Title: Plasmodium falciparum RNA-binding protein NOB1, putative (PF3D7_0418700) [Q8I1Q0]

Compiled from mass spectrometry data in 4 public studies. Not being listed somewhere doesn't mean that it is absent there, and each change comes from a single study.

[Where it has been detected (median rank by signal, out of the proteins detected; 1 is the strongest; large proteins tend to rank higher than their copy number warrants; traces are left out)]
• asexual blood stage (Plasmodium falciparum with Homo sapiens): rank 1800 of 5900 (1 study)
• cultured cells: rank 2100 of 3800 (2 studies, 1800 to 2500)
• gametocytes: rank 2600 of 4300 (1 study)

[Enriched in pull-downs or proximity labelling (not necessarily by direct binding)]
• PfSAMS-GFP-BirA pull-down vs wild-type NF54 control pull-down, in streptavidin pull-downs from schizont-stage Plasmodium falciparum NF54 parasites cultured in human erythrocytes: quantified only in PfSAMS BioID (n=3)